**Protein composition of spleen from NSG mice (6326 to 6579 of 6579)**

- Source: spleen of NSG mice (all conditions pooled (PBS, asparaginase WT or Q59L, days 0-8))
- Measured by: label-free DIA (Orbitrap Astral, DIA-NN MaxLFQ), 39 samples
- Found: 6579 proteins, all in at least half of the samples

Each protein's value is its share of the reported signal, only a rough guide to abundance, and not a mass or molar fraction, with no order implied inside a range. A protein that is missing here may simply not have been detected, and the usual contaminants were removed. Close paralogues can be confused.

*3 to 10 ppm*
- Abcb4 – Phosphatidylcholine translocator ABCB4
- Adam22 – Disintegrin and metalloproteinase domain-containing protein 22
- Adarb1 – Double-stranded RNA-specific editase 1
- Agtpbp1 – Cytosolic carboxypeptidase 1
- Akap11 – A kinase anchor protein 11
- Akap5 – A-kinase anchor protein 5
- Alg14 – UDP-N-acetylglucosamine transferase subunit ALG14
- Ambra1 – Activating molecule in BECN1-regulated autophagy protein 1
- Amz2 – Archaemetzincin-2
- Anapc10 – Anaphase-promoting complex subunit 10
- Ap4b1 – AP-4 complex subunit beta-1
- Ap5m1 – AP-5 complex subunit mu-1
- Arid3a – AT-rich interactive domain-containing protein 3A
- Arl6 – ADP-ribosylation factor-like protein 6
- Arl6ip6 – ADP-ribosylation factor-like protein 6-interacting protein 6
- Armcx2 – Armadillo repeat-containing X-linked protein 2
- Atxn1 – Ataxin-1
- Atxn1l – Ataxin-1-like
- Aven – Cell death regulator Aven
- Bap1 – Ubiquitin carboxyl-terminal hydrolase BAP1
- Bcl2l11 – Bcl-2-like protein 11
- Bfar – Bifunctional apoptosis regulator
- Bptf – Bromodomain PHD finger transcription factor
- Brd1 – Bromodomain-containing protein 1
- Bud13 – BUD13 homolog
- Cacna1c – Voltage-dependent L-type calcium channel subunit alpha-1C
- Camlg – Guided entry of tail-anchored proteins factor CAMLG
- Ccdc117 – Coiled-coil domain-containing protein 117
- Ccdc88c – Protein Daple
- Ccnb1 – G2/mitotic-specific cyclin-B1
- Cdc20 – Cell division cycle protein 20 homolog
- Cdh13 – Cadherin-13
- Cdyl – Chromodomain Y-like protein
- Cep131 – Centrosomal protein of 131 kDa
- Cep41 – Centrosomal protein of 41 kDa
- Cep97 – Centrosomal protein of 97 kDa
- Clec11a – C-type lectin domain family 11 member A
- Clec7a – C-type lectin domain family 7 member A
- Cmtm4 – CKLF-like MARVEL transmembrane domain-containing protein 4
- Coq3 – Ubiquinone biosynthesis O-methyltransferase, mitochondrial
- Crybg1 – Crystallin beta-gamma domain containing 1
- Cwc27 – Spliceosome-associated protein CWC27 homolog
- Cytip – Cytohesin-interacting protein
- Ddx28 – Probable ATP-dependent RNA helicase DDX28
- Ddx59 – Probable ATP-dependent RNA helicase DDX59
- Ddx60 – DExD/H box helicase 60
- Dennd1b – DENN domain-containing protein 1B
- Dnmt3a – DNA (cytosine-5)-methyltransferase 3A
- Dop1a – Protein DOP1A
- Dtx3 – Probable E3 ubiquitin-protein ligase DTX3
- Eef2kmt – Protein-lysine N-methyltransferase EEF2KMT
- Ephb4 – Ephrin type-B receptor 4
- Ercc5 – DNA excision repair protein ERCC-5
- Exd2 – Exonuclease 3'-5' domain-containing protein 2
- F7 – Coagulation factor VII
- Fam111a – Serine protease FAM111A
- Fam171a1 – Family with sequence similarity 171, member A1
- Fbxw8 – F-box/WD repeat-containing protein 8
- Fchsd1 – F-BAR and double SH3 domains protein 1
- Fhip1b – FHF complex subunit HOOK-interacting protein 1B
- Fhl2 – Four and a half LIM domains protein 2
- Fkbp8 – Peptidyl-prolyl cis-trans isomerase FKBP8
- Fkrp – Ribitol 5-phosphate transferase FKRP
- FRRS1 – Ferric-chelate reductase 1
- Gimap8 – GTPase IMAP family member 8
- Gmeb1 – Glucocorticoid modulatory element-binding protein 1
- Gnl3l – Guanine nucleotide-binding protein-like 3-like protein
- Golph3 – Golgi phosphoprotein 3
- Gpsm1 – G-protein-signaling modulator 1
- Gpx8 – Probable glutathione peroxidase 8
- Gtf2e2 – General transcription factor IIE subunit 2
- Gtf2h1 – General transcription factor IIH subunit 1
- Gtpbp10 – GTP-binding protein 10
- Gtpbp3 – 5-taurinomethyluridine-[tRNA] synthase subunit GTPB3, mitochondrial
- H2ac20/Hist2h2aa1 – Histone H2A type 2-C
- Helz – Probable helicase with zinc finger domain
- Hjurp – Holliday junction recognition protein
- Ints12 – Integrator complex subunit 12
- Iqcb1 – IQ calmodulin-binding motif-containing protein 1
- Itga11 – Integrin alpha-11
- Itgb7 – Integrin beta-7
- Jmjd7 – Bifunctional peptidase and (3S)-lysyl hydroxylase Jmjd7
- Kcnj16 – Inward rectifier potassium channel 16
- Kcnj5 – G protein-activated inward rectifier potassium channel 4
- Kdm1b – Lysine-specific histone demethylase 1B
- Khdc4 – KH homology domain-containing protein 4
- Klhl11 – Kelch-like protein 11
- Klhl36 – Kelch-like protein 36
- Kmt2d – Histone-lysine N-methyltransferase 2D
- Kng2 – HMW kininogen-II
- Kptn – KICSTOR complex protein kaptin
- Lcmt2 – tRNA wybutosine-synthesizing protein 4
- Lin9 – Protein lin-9 homolog
- Lmtk2 – Serine/threonine-protein kinase LMTK2
- Lsm10 – U7 snRNA-associated Sm-like protein LSm10
- Lsm11 – U7 snRNA-associated Sm-like protein LSm11
- Map4k3 – Mitogen-activated protein kinase kinase kinase kinase 3
- Mapda – N6-Methyl-AMP deaminase
- Mapre3 – Microtubule-associated protein RP/EB family member 3
- Mark1 – Serine/threonine-protein kinase MARK1
- Mcc – Mutated in colorectal cancers
- Med13 – Mediator of RNA polymerase II transcription subunit 13
- Met – Hepatocyte growth factor receptor
- Mettl2 – tRNA N(3)-cytidine methyltransferase METTL2
- Mga – MAX gene-associated protein
- Mgrn1 – E3 ubiquitin-protein ligase MGRN1
- Mier3 – Mesoderm induction early response protein 3
- Morf4l1 – Mortality factor 4-like protein 1
- Mrpl33 – Large ribosomal subunit protein bL33m
- Mrtfa – Myocardin-related transcription factor A
- Msantd2 – Myb/SANT-like DNA-binding domain-containing protein 2
- Msh3 – DNA mismatch repair protein Msh3
- Mul1 – Mitochondrial ubiquitin ligase activator of NFKB 1
- Mvb12b – Multivesicular body subunit 12B
- Nacad – NAC-alpha domain-containing protein 1
- Naip2 – Baculoviral IAP repeat-containing protein 1b
- Napb – Beta-soluble NSF attachment protein
- Nde1 – Nuclear distribution protein nudE homolog 1
- Ndufb1 – NADH dehydrogenase [ubiquinone] 1 beta subcomplex subunit 1
- Nek1 – Serine/threonine-protein kinase Nek1
- Nhsl3 – NHS-like protein 3
- Nol8 – Nucleolar protein 8
- Npr2 – Atrial natriuretic peptide receptor 2
- Nrde2 – Nuclear exosome regulator NRDE2
- Nrp2 – Neuropilin-2
- Nsmce3 – Non-structural maintenance of chromosomes element 3 homolog
- Osmr – Oncostatin-M-specific receptor subunit beta
- Papln – Papilin
- Pclaf – PCNA-associated factor
- Pde8a – High affinity cAMP-specific and IBMX-insensitive 3',5'-cyclic phosphodiesterase 8A
- Pfkfb1 – 6-phosphofructo-2-kinase/fructose-2,6-bisphosphatase 1
- Phrf1 – PHD and RING finger domain-containing protein 1
- Pias1 – E3 SUMO-protein ligase PIAS1
- Pigg – Phosphatidylinositol glycan anchor biosynthesis, class G
- Plekhh2 – Pleckstrin homology domain-containing family H member 2
- Pltp – Phospholipid transfer protein
- Pomgnt2 – Protein O-linked-mannose beta-1,4-N-acetylglucosaminyltransferase 2
- Prkrip1 – PRKR-interacting protein 1
- Psmc3ip – Homologous-pairing protein 2 homolog
- Ptov1 – Prostate tumor-overexpressed gene 1 protein homolog
- Ptprd – Receptor-type tyrosine-protein phosphatase delta
- Q9D7E4 – UPF0449 protein C19orf25 homolog
- Q9D9H8 – Mitochondrial protein C2orf69 homolog
- Qsox2 – Sulfhydryl oxidase 2
- Rasl12 – Ras-like protein family member 12
- Rbmx2 – RNA-binding motif protein, X-linked 2
- Rdh12 – Retinol dehydrogenase 12
- Rgs19 – Regulator of G-protein signaling 19
- Ric1 – Guanine nucleotide exchange factor subunit RIC1
- Rnaseh1 – Ribonuclease H1
- Rpusd4 – Pseudouridylate synthase RPUSD4, mitochondrial
- Rsf1 – Remodeling and spacing factor 1
- Samd1 – Sterile alpha motif domain-containing protein 1
- Samd11 – Sterile alpha motif domain-containing protein 11
- Samd4a – Protein Smaug homolog 1
- Saraf – Store-operated calcium entry-associated regulatory factor
- Sdhaf1 – Succinate dehydrogenase assembly factor 1, mitochondrial
- Secisbp2l – Selenocysteine insertion sequence-binding protein 2-like
- Sema7a – Semaphorin-7A
- Setd1b – Histone-lysine N-methyltransferase SETD1B
- Sfr1 – Swi5-dependent recombination DNA repair protein 1 homolog
- Sh3bp2 – SH3 domain-binding protein 2
- Siae – Sialate O-acetylesterase
- Sin3b – Paired amphipathic helix protein Sin3b
- Slc25a16 – Solute carrier family 25 member 16
- Slc25a36 – Solute carrier family 25 member 36
- Slc35a3 – UDP-N-acetylglucosamine transporter
- Slit3 – Slit homolog 3 protein
- Slu7 – Pre-mRNA-splicing factor SLU7
- Smg9 – Nonsense-mediated mRNA decay factor SMG9
- Smim12 – Small integral membrane protein 12
- Smox – Spermine oxidase
- Smurf2 – E3 ubiquitin-protein ligase SMURF2
- Sp3 – Transcription factor Sp3
- Spns1 – Protein spinster homolog 1
- Sqle – Squalene monooxygenase
- Srf – Serum response factor
- Srfbp1 – Serum response factor-binding protein 1
- Stat4 – Signal transducer and activator of transcription 4
- Stau2 – Double-stranded RNA-binding protein Staufen homolog 2
- Ston2 – Stonin-2
- Tab3 – TGF-beta-activated kinase 1 and MAP3K7-binding protein 3
- Taf1 – Transcription initiation factor TFIID subunit 1
- Taf11 – Transcription initiation factor TFIID subunit 11
- Tbc1d20 – TBC1 domain family member 20
- Tbc1d22b – TBC1 domain family, member 22B
- Tceal5 – Transcription elongation factor A protein-like 5
- Tdrkh – Tudor and KH domain-containing protein
- Tfcp2 – Alpha-globin transcription factor CP2
- Tfdp1 – Transcription factor Dp-1
- Thnsl1 – Threonine synthase-like 1
- Tjap1 – Tight junction-associated protein 1
- Tmco6 – Transmembrane and coiled-coil domain-containing protein 6
- Tmem119 – Transmembrane protein 119
- Tmem38b – Trimeric intracellular cation channel type B
- Tmem59 – Transmembrane protein 59
- Tmem9 – Proton-transporting V-type ATPase complex assembly regulator TMEM9
- Tmem97 – Sigma intracellular receptor 2
- Tmub1 – Transmembrane and ubiquitin-like domain-containing protein 1
- Tnrc6a – Trinucleotide repeat-containing gene 6A protein
- Tomm20 – Mitochondrial import receptor subunit TOM20 homolog
- Tonsl – Tonsoku-like protein
- Tp53bp2 – Apoptosis-stimulating of p53 protein 2
- Tpx2 – Targeting protein for Xklp2
- Trim27 – Zinc finger protein RFP
- Trmt44 – Probable tRNA (uracil-O(2)-)-methyltransferase
- Trub1 – Pseudouridylate synthase TRUB1
- Ttc13 – Tetratricopeptide repeat domain 13
- Ttyh3 – Protein tweety homolog 3
- Tubgcp5 – Gamma-tubulin complex component 5
- Tusc1 – Tumor suppressor candidate gene 1 protein homolog
- Ube2f – NEDD8-conjugating enzyme UBE2F
- Ube2j2 – Ubiquitin-conjugating enzyme E2 J2
- Usp11 – Ubiquitin carboxyl-terminal hydrolase 11
- Uxs1 – UDP-glucuronic acid decarboxylase 1
- Vnn1 – Pantetheinase
- Wdr89 – WD repeat-containing protein 89
- Whr1 – Winged helix repair factor 1
- Zbtb33 – Transcriptional regulator Kaiso
- Zc3h7a – Zinc finger CCCH type containing 7 A
- Zdhhc18 – Palmitoyltransferase ZDHHC18
- Zfp384 – Zinc finger protein 384
- Zfp512b
- Zfyve21 – Zinc finger FYVE domain-containing protein 21
- Zgpat – Zinc finger CCCH-type with G patch domain-containing protein
- Znf652 – Zinc finger protein 652
- Znf771 – Zinc finger protein 771

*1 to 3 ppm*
- Amz1 – Archaemetzincin-1
- Antxr2 – Anthrax toxin receptor 2
- Atr – Serine/threonine-protein kinase ATR
- Brd9 – Bromodomain-containing protein 9
- Ccdc97 – Coiled-coil domain-containing protein 97
- Chn2 – Beta-chimaerin
- Cxcr4 – C-X-C chemokine receptor type 4
- Edrf1 – Erythroid differentiation-related factor 1
- Epor – Erythropoietin receptor
- Kmt2a – Histone-lysine N-methyltransferase 2A
- Mafg – Transcription factor MafG
- Med19 – Mediator of RNA polymerase II transcription subunit 19
- Mpig6b – Megakaryocyte and platelet inhibitory receptor G6b
- Nepro – Nucleolus and neural progenitor protein
- Pask – PAS domain-containing serine/threonine-protein kinase
- Pdcd7 – Programmed cell death protein 7
- Ppcdc – Phosphopantothenoylcysteine decarboxylase
- Q922M7 – Ashwin
- Ripor3 – RIPOR family member 3
- Rsrp1 – Arginine/serine-rich protein 1
- Stk32c – Serine/threonine-protein kinase 32C
- Szt2 – KICSTOR complex protein SZT2
- Tada2b – Transcriptional adaptor 2B
- Tmem129 – E3 ubiquitin-protein ligase TM129
- Yeats2 – YEATS domain-containing protein 2
- Zfp36l2 – mRNA decay activator protein ZFP36L2
- Znf516 – Zinc finger protein 516